Caenorhabditis elegans spc-1 SPeCtrin

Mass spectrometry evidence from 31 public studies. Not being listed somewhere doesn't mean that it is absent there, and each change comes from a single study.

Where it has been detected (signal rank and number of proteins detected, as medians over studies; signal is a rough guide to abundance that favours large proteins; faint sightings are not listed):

- young adult | no. 120 of 3000 (4 studies, 39 to 300)
- whole animal | no. 300 of 4300 (3 studies, 200 to 350)
- adult worm | no. 210 of 2100 (1 study)
- intestine | no. 220 of 2100 (1 study)
- L4 larva | no. 200 of 1700 (1 study)
- whole organism | no. 380 of 3800 (7 studies, 100 to 890)
- dauer larva | no. 410 of 3100 (1 study)
- embryo | no. 330 of 1900 (1 study)
- larva | no. 520 of 3300 (1 study)
- whole body | no. 620 of 4700 (7 studies, 190 to 990)
- whole worm | no. 480 of 1400 (1 study)
- gonad | no. 1000 of 2700 (1 study)

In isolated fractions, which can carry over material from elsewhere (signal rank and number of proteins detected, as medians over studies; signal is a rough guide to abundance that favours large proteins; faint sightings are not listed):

- whole-animal lysate, soluble fraction | no. 200 of 4000 (1 study)
- larva, soluble fraction | no. 93 of 790 (1 study)
- whole animal, polysomes | no. 220 of 2900 (1 study)
- whole-animal lysate, insoluble fraction | no. 210 of 2700 (1 study)
- whole animal, insoluble fraction | no. 520 of 3900 (1 study)

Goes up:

- adult day 10 vs adult day 1 — single whole adult Caenorhabditis elegans worms — 1.7-fold (n=10)
- Pseudomonas aeruginosa PA14 infection vs E. coli OP50 in wild-type worms — whole adult Caenorhabditis elegans wild-type N2 worms — 3-fold (n=5)

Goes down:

- daf-2(e1370) vs wild type, both at day 15 of adulthood — whole adult C. elegans worms — 1.6-fold (n=4)
- tif-1A RNAi vs control RNAi at adult day 12 — whole adult Caenorhabditis elegans worms fed E. coli HT115 — 1.6-fold (n=5)

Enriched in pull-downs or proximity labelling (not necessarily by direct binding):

- anti-Lys48-linked polyubiquitin IP vs anti-FLAG control IP — immunoprecipitates from wild-type Caenorhabditis elegans at day 5 of adulthood — 140-fold (n=3)
- GS::RPM-1 (wild-type or ligase-dead) pull-down vs GS::GFP pull-down — mixed-stage Caenorhabditis elegans whole-animal lysates, GS-tag affinity purifications — 7.3-fold (n=6)
- TurboID::PRG-1 pull-down vs TurboID::PIE-1 3'UTR control — TurboID proximity-labelling pull-downs from adult Caenorhabditis elegans — 4.9-fold (n=3)

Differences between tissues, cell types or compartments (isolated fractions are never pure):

- gonad vs intestine, single-worm tissue — Caenorhabditis elegans — 130-fold lower (n=6)
- gonad vs intestine, tissue pooled from five worms — Caenorhabditis elegans — 40-fold lower (n=4)
- gonad vs intestine — Caenorhabditis elegans — 11-fold lower (n=3)